**GIP3 – GLC7-interacting protein 3, Saccharomyces cerevisiae [Q03016]**

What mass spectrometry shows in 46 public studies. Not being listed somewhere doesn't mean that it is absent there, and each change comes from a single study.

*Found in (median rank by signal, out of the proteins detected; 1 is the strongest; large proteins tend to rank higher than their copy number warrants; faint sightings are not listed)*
  cultured cells  no. 1700 of 3700 (40 studies, middle half 1200 to 2100)

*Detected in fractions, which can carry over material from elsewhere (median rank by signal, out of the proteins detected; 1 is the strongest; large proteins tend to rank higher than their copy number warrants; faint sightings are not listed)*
  cultured cells, chromatin  no. 850 of 4600 (1 study)
  cultured cells, 78,000 g pellet  no. 770 of 2800 (1 study)

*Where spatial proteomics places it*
  cytosol  yeast cells

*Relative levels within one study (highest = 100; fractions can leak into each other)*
  fractions of cultured cells: crude membranes 100, whole 62, ER membranes, Rtn1 immunoisolation 56, carbonate-washed membranes 53
  fractions of cultured cells: 78,000 g pellet 100, 24,000 g pellet 64, 12,000 g pellet 64, 6,000 g pellet 56, down to cytosol 17

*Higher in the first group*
  Saccharomyces cerevisiae chemostat cultures at dilution rate 0.2 per hour | nitrogen limitation (C/N 30) vs carbon limitation | 1.4-fold (n=2)
  Saccharomyces cerevisiae cells | 30 min recovery vs YPE growth, wild type | 2.2-fold (n=3)
  Saccharomyces cerevisiae cells | 2 h recovery vs YPE growth, wild type | 2-fold (n=3)

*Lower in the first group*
  soluble fraction of Saccharomyces cerevisiae cultures | 46 °C for 30 min vs 25 °C | 2-fold (n=3)
  whole-cell homogenate of Saccharomyces cerevisiae (strain SSY122) cells grown in SCD medium | 2 ug/ml tunicamycin (3 h) vs untreated | 1.6-fold (n=3)
  Saccharomyces cerevisiae cells | ethanol vs glucose as carbon source, wild type | 3.5-fold (n=4)
  whole cells of Saccharomyces cerevisiae strain BY4741 | oleate vs glucose as carbon source | 1.7-fold (n=4)

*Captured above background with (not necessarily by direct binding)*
  TAP pull-downs from Saccharomyces cerevisiae BY4741 cells grown in YPD | Prp43-TAP pull-down vs untagged control pull-down | 4-fold (n=4)
  pull-downs from Saccharomyces cerevisiae cell lysates | microcystin-LR beads (exponentially growing cells) vs empty beads | 2.2-fold (n=3)

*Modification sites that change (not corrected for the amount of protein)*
  S1028 phosphorylation (Q03016): Saccharomyces cerevisiae cells grown in SD medium | heat shock vs exponential growth, both untreated | 4.6-fold higher (n=3)
  S1028 phosphorylation (Q03016): Saccharomyces cerevisiae wild-type cells grown in synthetic dextrose complete medium | nitrogen starvation vs exponential growth, wild type | 1.5-fold higher (n=6)
  S1028 phosphorylation (Q03016): Saccharomyces cerevisiae BY4741 cells | starvation vs exponential growth | quantified only in Exponential (n=2)
  S103 phosphorylation (Q03016): Saccharomyces cerevisiae wild-type cells grown in synthetic dextrose complete medium | nitrogen starvation vs exponential growth, wild type | 5.2-fold higher (n=6)
  S1042 phosphorylation (Q03016): Saccharomyces cerevisiae cells grown in SD medium | 8 days of starvation vs exponential growth, both untreated | 11-fold higher (n=3)
  S1176 phosphorylation (Q03016): Saccharomyces cerevisiae wild-type cells grown in synthetic dextrose complete medium | nitrogen starvation vs exponential growth, wild type | 3.8-fold lower (n=6)
  S143 phosphorylation (Q03016): Saccharomyces cerevisiae cells grown in SD medium | 8 days of starvation vs exponential growth, both untreated | 9.6-fold lower (n=3)
  S143 phosphorylation (Q03016): Saccharomyces cerevisiae wild-type cells grown in synthetic dextrose complete medium | nitrogen starvation vs exponential growth, wild type | 1.6-fold lower (n=6)
  S143 phosphorylation (Q03016): Saccharomyces cerevisiae BY4741 cells | starvation vs exponential growth | 3.8-fold lower (n=2)
  S249 phosphorylation (Q03016): Saccharomyces cerevisiae cells grown in synthetic dextrose complete medium | rapamycin for 1 h vs untreated, in npr1 deletion cells | 1.7-fold higher (n=3)
  S250 phosphorylation (Q03016): W303 Saccharomyces cerevisiae cells synchronized in G1 with alpha factor and released | nocodazole mitotic arrest (90 min) vs early S-phase (30 min) after release from G1 | 1.4-fold higher (n=3)
  S260 phosphorylation (Q03016): Saccharomyces cerevisiae cells grown in synthetic dextrose complete medium | rim15 deletion vs wild type, both treated with rapamycin for 1 h | 2.7-fold higher (n=3)
  S269 phosphorylation (Q03016): Saccharomyces cerevisiae cells grown in synthetic dextrose complete medium | rim15 deletion vs wild type, both treated with rapamycin for 1 h | 4-fold higher (n=3)
  S269 phosphorylation (Q03016): Saccharomyces cerevisiae cells grown in synthetic dextrose complete medium | rapamycin for 1 h vs untreated, in npr1 deletion cells | 2-fold higher (n=3)
  S278 phosphorylation (Q03016): Saccharomyces cerevisiae wild-type cells grown in synthetic dextrose complete medium | nitrogen starvation vs exponential growth, wild type | 2-fold lower (n=6)
  S281 phosphorylation (Q03016): Saccharomyces cerevisiae cells grown in SD medium | 8 days of starvation vs exponential growth, both untreated | quantified only in day 8 untreated (n=3)
  S403 phosphorylation (Q03016): Saccharomyces cerevisiae cells grown in synthetic dextrose complete medium | rapamycin for 1 h vs untreated, in npr1 deletion cells | 2.2-fold higher (n=3)
  S56 phosphorylation (Q03016): Saccharomyces cerevisiae wild-type cells grown in synthetic dextrose complete medium | nitrogen starvation vs exponential growth, wild type | 1.6-fold higher (n=6)
  S66 phosphorylation (Q03016): Saccharomyces cerevisiae cells grown in SD medium | 8 days of starvation vs exponential growth, both untreated | 6.6-fold lower (n=3)
  S66 phosphorylation (Q03016): Saccharomyces cerevisiae BY4741 cells | starvation vs exponential growth | 3.2-fold lower (n=2)
  T240 phosphorylation (Q03016): Saccharomyces cerevisiae wild-type cells grown in synthetic dextrose complete medium | nitrogen starvation vs exponential growth, wild type | 3.1-fold lower (n=6)
  T258 phosphorylation (Q03016): Saccharomyces cerevisiae cells grown in synthetic dextrose complete medium | rim15 deletion vs wild type, both treated with rapamycin for 1 h | 2.4-fold higher (n=3)
  T264 phosphorylation (Q03016): Saccharomyces cerevisiae cells grown in synthetic dextrose complete medium | rapamycin for 1 h vs untreated, in npr1 deletion cells | 1.6-fold higher (n=3)
  T264 phosphorylation (Q03016): Saccharomyces cerevisiae wild-type cells grown in synthetic dextrose complete medium | nitrogen starvation vs exponential growth, wild type | 2.2-fold lower (n=6)
  T406 phosphorylation (Q03016): Saccharomyces cerevisiae cells grown in synthetic dextrose complete medium | rapamycin for 1 h vs untreated, in npr1 deletion cells | 2.2-fold higher (n=3)